PEX14 Peroxisomal membrane protein PEX14, Sus scrofa

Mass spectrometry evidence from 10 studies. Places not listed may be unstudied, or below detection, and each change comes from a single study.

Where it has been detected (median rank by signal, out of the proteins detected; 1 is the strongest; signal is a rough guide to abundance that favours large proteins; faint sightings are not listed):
anterior pituitary cells | rank 2100 of 6400 (1 study)
pancreatic ductal organoids | rank 2500 of 8300 (1 study)
liver | rank 2200 of 5600 (1 study)
endometrium | rank 2200 of 5100 (1 study)
proximal colon | rank 1900 of 3500 (1 study)
jejunum | rank 2100 of 3500 (1 study)
heart left ventricle | rank 2100 of 3500 (1 study)
pancreas | rank 3100 of 6500 (2 studies, 2600 to 3600)
left ventricle | rank 2900 of 5000 (1 study)
right atrium | rank 3000 of 5200 (1 study)
right ventricle | rank 3100 of 5000 (1 study)
left atrium | rank 3100 of 5200 (1 study)
lung | rank 3400 of 6100 (1 study)